# Pa2g4 (Proliferation-associated protein 2G4), Mus musculus (entries 1 to 282 of 564)

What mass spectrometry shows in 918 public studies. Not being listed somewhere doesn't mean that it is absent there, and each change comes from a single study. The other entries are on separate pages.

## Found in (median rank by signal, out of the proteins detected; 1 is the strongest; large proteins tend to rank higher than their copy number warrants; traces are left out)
• blood progenitor cells — rank 62 of 8300 (1 study)
• activated splenocytes — rank 50 of 5000 (1 study)
• lymph node T cells — rank 63 of 7000 (1 study)
• reticulocytes — rank 34 of 2000 (1 study)
• preCFU-E bone marrow progenitors — rank 57 of 4400 (1 study)
• ML-1 cells — rank 76 of 7000 (1 study)
• N9 microglia — rank 73 of 6300 (1 study)
• lung adenocarcinoma cells — rank 79 of 5500 (1 study)
• E0771 cells — rank 85 of 6000 (1 study)
• IMG microglial cells — rank 100 of 7700 (2 studies, 82 to 120)
• muscle satellite cells — rank 60 of 2700 (1 study)
• activated B cells — rank 100 of 7800 (2 studies)
• NSC-34 cells — rank 96 of 6300 (1 study)
• preMegE bone marrow progenitors — rank 81 of 4200 (1 study)
• BMA3.1A7 cells — rank 93 of 5500 (1 study)
• immortalized bone marrow-derived macrophages — rank 89 of 4400 (5 studies, 68 to 210)
• MPC3 cells — rank 68 of 2500 (1 study)
• KPK cells — rank 82 of 3700 (1 study)
• cytotoxic T cells — rank 110 of 6600 (5 studies, 99 to 130)
• LLC cells — rank 100 of 5500 (1 study)
• hepatoma cells — rank 130 of 8600 (1 study)
• RAW264.7 cells (Mus musculus with Streptococcus suis) — rank 77 of 2800 (1 study)
• Ba/F3 cells — rank 100 of 4900 (3 studies, 88 to 140)
• Pfa1 cells — rank 93 of 4100 (1 study)
• Th2 cells — rank 130 of 7200 (2 studies, 120 to 140)
• saliva — rank 80 of 2700 (1 study)
• MutuDC cells — rank 120 of 6400 (1 study)
• Hoxb8-FL cells — rank 79 of 2600 (1 study)
• gastruloids — rank 110 of 5000 (1 study)
• LSK hematopoietic stem and progenitor cells — rank 62 of 1500 (1 study)
• blastocyst — rank 100 of 4200 (5 studies, 69 to 150)
• pluripotent stem cells — rank 140 of 7000 (1 study)
• B16 cells — rank 130 of 5600 (1 study)
• pancreatic epithelial cells — rank 130 of 5400 (1 study)
• B16-F10 cells — rank 150 of 7400 (1 study)
• cortical neurons (Mus musculus with West Nile virus) — rank 120 of 4800 (1 study)
• leukemia stem cells — rank 140 of 6100 (2 studies, 120 to 150)
• T-cell blasts — rank 110 of 4100 (1 study)
• CLU177 cells — rank 120 of 4100 (1 study)
• embryo head — rank 160 of 7400 (1 study)
• AML cells — rank 140 of 5600 (1 study)
• pancreatic cancer organoids — rank 130 of 5100 (1 study)
• posterior presomitic mesoderm — rank 160 of 7400 (1 study)
• anterior presomitic mesoderm — rank 160 of 7500 (1 study)
• bone marrow pro/pre-B cells — rank 120 of 4200 (1 study)
• BV-2 cells — rank 150 of 6000 (5 studies, 110 to 170)
• somites — rank 160 of 7500 (1 study)
• CT26 cells — rank 88 of 2100 (1 study)
• Th17 cells — rank 130 of 4600 (2 studies, 89 to 170)
• neuroblastoma tumor — rank 180 of 8200 (2 studies)
• lineage-negative bone marrow cells — rank 130 of 4000 (1 study)
• CD8+ T cells — rank 160 of 6500 (15 studies, middle half 94 to 220)
• head — rank 160 of 5800 (1 study)
• thymus — rank 180 of 7800 (3 studies, 82 to 250)
• fetal liver HSPCs — rank 130 of 3800 (1 study)
• J774A.1 cells — rank 120 of 3200 (2 studies, 71 to 170)
• embryonic stem cells — rank 150 of 4900 (26 studies, middle half 110 to 200)
• MEF cells — rank 150 of 5100 (1 study)
• mIMCD-3 cells — rank 150 of 5100 (2 studies, 150 to 160)
• neocortex — rank 160 of 5100 (1 study)
• NCU10K cells — rank 140 of 3600 (1 study)
• Hepa 1-6 cells — rank 180 of 6100 (2 studies, 160 to 200)
• pre-B cells — rank 130 of 3000 (2 studies, 88 to 160)
• CD4+ T cells — rank 180 of 6100 (9 studies, middle half 170 to 260)
• fibroblasts — rank 190 of 6400 (2 studies, 160 to 220)
• Neuro-2a cells — rank 170 of 5200 (4 studies, 110 to 280)
• T cells — rank 180 of 5100 (4 studies, 160 to 330)
• LM3 cells — rank 190 of 5800 (1 study)
• spermatogonia — rank 200 of 5900 (2 studies, 110 to 290)
• spinal cord macrophages — rank 240 of 8400 (1 study)
• bEnd.3 cells — rank 190 of 5300 (2 studies, 150 to 230)
• forearm bone — rank 210 of 6400 (1 study)
• bone marrow inflammatory monocytes — rank 220 of 6700 (1 study)
• peritoneal mast cells — rank 180 of 4700 (1 study)
• submandibular gland — rank 170 of 3900 (1 study)
• forebrain excitatory neurons — rank 180 of 4700 (1 study)
• osteoclasts — rank 160 of 3400 (1 study)
• hematopoietic progenitor cells — rank 220 of 6600 (1 study)
• cancer-associated fibroblasts — rank 200 of 5500 (1 study)
• calvaria — rank 180 of 4600 (1 study)
• bone marrow monocytes — rank 170 of 4100 (1 study)
• small cell lung cancer cells — rank 210 of 5700 (1 study)
• Paneth cells (Mus musculus with Salmonella enterica) — rank 190 of 4600 (1 study)
• paw skin — rank 230 of 6900 (2 studies, 210 to 250)
• hematopoietic stem cells — rank 110 of 1500 (3 studies, 59 to 230)
• pelvis — rank 220 of 6100 (1 study)
• cortical projection neurons — rank 110 of 1400 (1 study)
• immortalized macrophages — rank 170 of 3400 (2 studies, 88 to 260)
• C2C12 cells — rank 230 of 6100 (2 studies, 140 to 320)
• mammary tumor cells — rank 160 of 2800 (2 studies, 59 to 250)
• embryonic fibroblasts — rank 210 of 4800 (26 studies, middle half 160 to 300)
• Paneth cells — rank 200 of 4600 (1 study)
• AML12 cells — rank 190 of 4100 (3 studies, 180 to 210)
• primary myoblasts — rank 220 of 5000 (2 studies, 140 to 290)
• retinal progenitor cells — rank 210 of 4700 (1 study)
• tenocytes — rank 240 of 6200 (1 study)
• inhibitory forebrain neurons — rank 190 of 3800 (1 study)
• lung tumor-derived cells — rank 130 of 1800 (1 study)
• preosteoclasts — rank 240 of 5600 (1 study)
• TtT/GF cells — rank 140 of 2000 (1 study)
• neural stem cells — rank 190 of 3600 (4 studies, 110 to 320)
• natural killer cells — rank 220 of 4600 (2 studies)
• lung fibroblasts — rank 270 of 7100 (1 study)
• NIH-3T3 cells — rank 210 of 4100 (10 studies, middle half 160 to 240)
• hepatocellular carcinoma tumor — rank 110 of 1100 (1 study)
• kidney medullary cells — rank 220 of 4200 (1 study)
• pancreas — rank 230 of 4800 (4 studies, 55 to 340)
• intestinal organoids — rank 230 of 4600 (3 studies, 180 to 260)
• iKras PDAC cells — rank 240 of 5100 (1 study)
• skin fibroblasts — rank 250 of 5400 (1 study)
• spleen B cells — rank 260 of 5900 (2 studies, 240 to 290)
• Pfa1 embryonic fibroblasts — rank 150 of 1900 (1 study)
• MH22a cells — rank 270 of 6300 (1 study)
• morula — rank 170 of 2400 (4 studies, 120 to 310)
• cortical thymic epithelial cells — rank 190 of 2900 (1 study)
• CGR8 cells — rank 270 of 6000 (1 study)
• lens fiber cells — rank 170 of 2300 (1 study)
• pancreatic cancer cells — rank 300 of 7100 (1 study)
• round spermatids — rank 290 of 6100 (2 studies, 260 to 310)
• neural progenitor cells — rank 180 of 2400 (3 studies, 74 to 220)
• RAW264.7 cells — rank 230 of 3800 (6 studies, 84 to 580)
• spermatocytes — rank 320 of 7000 (1 study)
• lung tumor — rank 280 of 5000 (2 studies, 180 to 380)
• mast cells — rank 330 of 6600 (1 study)
• naive CD8+ T cells — rank 280 of 4700 (2 studies, 270 to 280)
• bone marrow — rank 210 of 2600 (5 studies, 160 to 350)
• muscle stem cells — rank 310 of 5900 (2 studies, 260 to 370)
• activated T cells — rank 200 of 2300 (1 study)
• cardiac outflow tract — rank 330 of 6200 (1 study)
• spinal cord neural stem cells — rank 310 of 5400 (1 study)
• Hoxb8 progenitor cells — rank 290 of 4800 (1 study)
• spleen — rank 330 of 6100 (13 studies, middle half 190 to 360)
• spleen T cells — rank 250 of 3300 (1 study)
• colon (Mus musculus with Citrobacter rodentium) — rank 300 of 4700 (1 study)
• blood basophils — rank 270 of 3700 (1 study)
• bone marrow stromal cells — rank 130 of 800 (1 study)
• intestine — rank 350 of 6000 (4 studies, 160 to 950)
• activated CD4+ T cells — rank 310 of 4600 (2 studies, 290 to 320)
• pericytes — rank 320 of 5000 (1 study)
• lung neutrophils — rank 290 of 4000 (2 studies, 250 to 320)
• tail tendon — rank 220 of 2300 (1 study)
• reprogrammed hepatocytes — rank 290 of 3800 (1 study)
• splenic CD4+ T cells — rank 190 of 1700 (1 study)
• ovary — rank 390 of 6900 (2 studies, 280 to 500)
• KP-1 cells — rank 280 of 3600 (1 study)
• B cells — rank 370 of 6000 (3 studies, 110 to 510)
• PMJ2-R cells — rank 91 of 370 (1 study)
• RIL-175 cells — rank 210 of 1900 (1 study)
• large intestine — rank 410 of 7300 (1 study)
• embryonic cerebral cortex — rank 380 of 6200 (2 studies, 270 to 500)
• MC3T3 cells — rank 110 of 480 (1 study)
• back skin — rank 300 of 3600 (1 study)
• bone marrow neutrophils — rank 310 of 3700 (4 studies, 170 to 570)
• J774A.1 cells (Mus musculus with Mycobacterium smegmatis) — rank 100 of 430 (1 study)
• Hoxb8-derived macrophages — rank 370 of 5100 (2 studies, 350 to 380)
• peripheral nerve — rank 280 of 2900 (1 study)
• marginal zone B cells — rank 360 of 4900 (1 study)
• splenic marginal zone B cells — rank 370 of 4900 (1 study)
• skin — rank 270 of 2600 (4 studies, 230 to 440)
• naive CD4+ T cells — rank 310 of 3500 (4 studies, 250 to 350)
• γδT17 cells — rank 410 of 6100 (1 study)
• induced regulatory T cells — rank 320 of 3800 (1 study)
• stomach — rank 480 of 7700 (3 studies, 420 to 690)
• dorsal root ganglion — rank 490 of 7900 (3 studies, 490 to 560)
• GT1-7 cells — rank 350 of 3700 (1 study)
• peritoneal macrophages — rank 480 of 6800 (1 study)
• Renca cells — rank 180 of 920 (1 study)
• 3T3-L1 adipocytes — rank 320 of 3000 (1 study)
• splenic red pulp macrophages — rank 470 of 6400 (1 study)
• sublingual gland — rank 360 of 3900 (1 study)
• distal colon — rank 450 of 6000 (1 study)
• 8-cell embryo — rank 260 of 1900 (4 studies, 150 to 370)
• colonic mucus — rank 230 of 1500 (1 study)
• liver sinusoidal endothelial cells — rank 480 of 6500 (1 study)
• hepatocytes — rank 370 of 3900 (5 studies, 200 to 1400)
• intestinal epithelial cells — rank 520 of 7300 (1 study)
• cultured microglia — rank 510 of 7000 (1 study)
• lacrimal gland — rank 230 of 1500 (1 study)
• peritoneal exudate cells — rank 420 of 4700 (1 study)
• glomeruli — rank 610 of 9700 (1 study)
• pancreatic islets — rank 470 of 5700 (6 studies, 380 to 670)
• MIN6 cells — rank 470 of 5600 (2 studies, 190 to 740)
• testis — rank 470 of 5500 (8 studies, middle half 290 to 510)
• bone marrow-derived macrophages — rank 380 of 3600 (13 studies, middle half 320 to 440)
• proximal colon — rank 490 of 5900 (1 study)
• aortic root — rank 320 of 2400 (1 study)
• primary neurons — rank 460 of 5000 (2 studies, 320 to 590)
• monocytic MDSCs — rank 280 of 1900 (1 study)
• colon — rank 370 of 3300 (12 studies, middle half 310 to 420)
• cortical neurons — rank 460 of 4900 (9 studies, middle half 290 to 490)
• Y1 cells — rank 390 of 3400 (1 study)
• cortical astrocytes — rank 420 of 3900 (2 studies, 400 to 440)
• cecum — rank 440 of 4200 (1 study)
• C2C12 myoblasts — rank 280 of 1700 (1 study)
• colon epithelium (Mus musculus with Citrobacter rodentium) — rank 560 of 6300 (1 study)
• small intestine — rank 500 of 5200 (3 studies, 180 to 530)
• diaphragm — rank 550 of 6100 (1 study)
• lymph node fibroblastic reticular cells — rank 370 of 2800 (1 study)
• nucleus pulposus — rank 460 of 4300 (1 study)
• cornea — rank 240 of 1100 (1 study)
• podocytes — rank 530 of 5500 (2 studies, 430 to 630)
• jejunum — rank 480 of 4500 (4 studies, 320 to 2100)
• bone marrow-derived dendritic cells (Mus musculus with Murine coronavirus) — rank 360 of 2600 (1 study)
• bone marrow-derived dendritic cells — rank 390 of 2900 (2 studies, 360 to 430)
• forepaw — rank 430 of 3500 (1 study)
• cortical cultures (Mus musculus with Human alphaherpesvirus 1) — rank 470 of 4100 (1 study)
• macrophages — rank 550 of 5500 (2 studies, 470 to 640)
• colon epithelial cells — rank 510 of 4700 (5 studies, 190 to 910)
• liver — rank 500 of 4400 (98 studies, middle half 420 to 610)
• left atrium — rank 550 of 5300 (2 studies, 500 to 600)
• cardiac endothelial cells — rank 350 of 2100 (1 study)
• cortical cultures — rank 390 of 2700 (2 studies, 230 to 560)
• alveolar type 2 cells — rank 470 of 3700 (1 study)
• hippocampal neurons — rank 650 of 7300 (2 studies, 440 to 870)
• prostate — rank 430 of 3100 (2 studies, 400 to 460)
• epididymal white adipose tissue — rank 540 of 4800 (5 studies, 440 to 1000)
• C2C12 myotubes — rank 470 of 3700 (4 studies, 290 to 660)
• femur — rank 470 of 3700 (2 studies, 210 to 740)
• right atrium — rank 580 of 5500 (2 studies, 520 to 640)
• calvarial osteoblasts — rank 540 of 4800 (1 study)
• granulosa cells — rank 440 of 3200 (1 study)
• bone marrow-derived macrophages (Mus musculus with Mycobacterium avium) — rank 360 of 2100 (1 study)
• neural retina — rank 620 of 6200 (2 studies)
• blood myeloid cells — rank 620 of 6000 (1 study)
• retina — rank 490 of 3800 (14 studies, middle half 410 to 700)
• ileum (Mus musculus with Schistosoma mansoni) — rank 260 of 1100 (1 study)
• thoracic aorta — rank 710 of 7900 (1 study)
• small intestine epithelium — rank 520 of 4200 (2 studies, 490 to 560)
• gonadal adipose tissue — rank 650 of 6400 (1 study)
• microglia — rank 610 of 5600 (10 studies, middle half 450 to 680)
• colon crypt stem cells — rank 330 of 1600 (1 study)
• ileum — rank 330 of 1600 (3 studies, 210 to 390)
• mini-oocytes — rank 640 of 6000 (1 study)
• glomerular endothelial cells — rank 530 of 4000 (1 study)
• kidney glomerulus — rank 790 of 8800 (1 study)
• cecal submucosal edema — rank 380 of 2100 (1 study)
• oocytes and preimplantation embryos — rank 440 of 2600 (1 study)
• 4-cell embryo — rank 370 of 1700 (4 studies, 280 to 570)
• dorsal root ganglion macrophages — rank 380 of 1900 (1 study)
• right ventricle — rank 620 of 4800 (4 studies, 550 to 980)
• gonadal white adipocytes — rank 830 of 7600 (1 study)
• kidney abscess (Mus musculus with Staphylococcus aureus) — rank 440 of 2100 (1 study)
• flexor digitorum brevis muscle — rank 390 of 1700 (1 study)
• mesangial cells — rank 570 of 3500 (1 study)
• cortical GFP-negative cells — rank 610 of 3900 (2 studies, 520 to 700)
• embryo — rank 720 of 5400 (2 studies, 140 to 1300)
• myeloid-derived suppressor cells — rank 180 of 340 (1 study)
• prefrontal cortex — rank 740 of 5600 (4 studies, 510 to 1000)
• colon absorptive progenitor cells — rank 410 of 1600 (1 study)
• lung — rank 720 of 5000 (21 studies, middle half 570 to 920)
• cerebellum — rank 680 of 4500 (10 studies, middle half 560 to 980)
• cochlea — rank 360 of 1300 (1 study)
• subcutaneous white adipose tissue — rank 800 of 6100 (3 studies, 750 to 970)
• kidney — rank 740 of 5100 (27 studies, middle half 690 to 940)
• cortico-hippocampal neurons — rank 660 of 3800 (1 study)
• visceral adipose tissue — rank 860 of 6300 (2 studies, 780 to 940)
• olfactory bulb — rank 680 of 3600 (3 studies, 510 to 1000)
• muscle — rank 660 of 3500 (2 studies, 450 to 870)
• ventral tegmental area — rank 650 of 3200 (1 study)
• liver endothelial cells — rank 740 of 4100 (1 study)
• rod photoreceptors — rank 380 of 1100 (1 study)
• kidney (Mus musculus with Mouse kidney parvovirus) — rank 540 of 2100 (1 study)
• Hoxb8-derived neutrophils — rank 740 of 3900 (1 study)
• brain endothelial cells — rank 770 of 4300 (5 studies, 520 to 1200)
• colon enterocytes — rank 460 of 1500 (1 study)
• left ventricle — rank 820 of 4700 (6 studies, 550 to 1200)
• forebrain — rank 830 of 4700 (2 studies, 740 to 920)
• gastric epithelial cells — rank 800 of 4400 (1 study)
• tibialis anterior muscle — rank 550 of 2000 (3 studies, 520 to 820)
• late 2-cell embryo — rank 890 of 5200 (2 studies, 380 to 1400)
• type II pneumocytes — rank 500 of 1600 (1 study)
• cone photoreceptors — rank 430 of 1100 (1 study)
• spinal cord stem cell cultures — rank 900 of 4900 (1 study)
• full-grown oocytes — rank 730 of 3200 (2 studies, 630 to 830)
• sciatic nerve — rank 960 of 5500 (6 studies, 200 to 1200)
• synovial fluid — rank 570 of 2000 (1 study)
• aorta — rank 820 of 4000 (4 studies, 710 to 930)
• primary hepatocytes — rank 920 of 4900 (2 studies, 440 to 1400)
• frontal cortex — rank 860 of 4200 (3 studies, 600 to 1300)
• pulmonary artery smooth muscle cells — rank 620 of 2200 (1 study)
• extensor digitorum longus muscle — rank 770 of 3400 (2 studies, 440 to 1100)
• subcutaneous adipose tissue — rank 1100 of 6200 (2 studies, 1000 to 1100)